**cct4.L T-complex protein 1 subunit delta in Xenopus laevis**

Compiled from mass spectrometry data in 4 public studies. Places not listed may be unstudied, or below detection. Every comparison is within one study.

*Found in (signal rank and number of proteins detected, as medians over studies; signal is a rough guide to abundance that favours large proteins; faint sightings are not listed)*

• oocytes — rank 480 of 5100 (1 study)
• animal cap blastomeres — rank 430 of 740 (1 study)

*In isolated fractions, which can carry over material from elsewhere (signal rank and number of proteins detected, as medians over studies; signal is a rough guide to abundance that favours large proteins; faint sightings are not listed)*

• egg extract, sucrose gradient fraction — rank 21 of 2000 (1 study)
• D11 blastomere, aspirated subcellular portion — rank 86 of 1200 (1 study)